RPS16-2, Small ribosomal subunit protein bS16m/bS16c in Arabidopsis thaliana

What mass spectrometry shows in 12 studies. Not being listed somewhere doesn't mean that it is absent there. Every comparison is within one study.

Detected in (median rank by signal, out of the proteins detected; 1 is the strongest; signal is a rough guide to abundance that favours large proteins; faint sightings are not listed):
mature pollen; #1200 of 3700 (1 study)
root; #2900 of 7100 (4 studies, 1900 to 4900)
whole plant; #3600 of 10000 (1 study)
seedling; #3300 of 5500 (2 studies, 2600 to 4100)

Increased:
leaves of 28-day-old Arabidopsis thaliana plants; pNHP1 line vs wild type: 1.7-fold (n=3)
leaves of 28-day-old Arabidopsis thaliana plants; pNHP2 line vs wild type: 1.9-fold (n=3)
8-day-old dark-grown seedlings of Arabidopsis thaliana; lon1-1 mutant vs wild type Col-0: 1.8-fold (n=3)

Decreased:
Arabidopsis thaliana plants; carbon starvation vs control with carbon, in atg5 knockout: 2.7-fold (n=4)
Arabidopsis thaliana plants; carbon starvation vs control with carbon, in atg8 nine-gene mutant: 2.1-fold (n=4)

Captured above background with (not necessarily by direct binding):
anti-HA pull-downs from mitochondria purified from Arabidopsis thaliana; mtIF3-HA pull-down vs wild-type control pull-down: 11-fold (n=2)
mRACE affinity purifications from seedlings of Arabidopsis thaliana; mRACE pull-down of MTF-labelled mitochondria vs wild-type negative control, seedlings: 3-fold (n=4)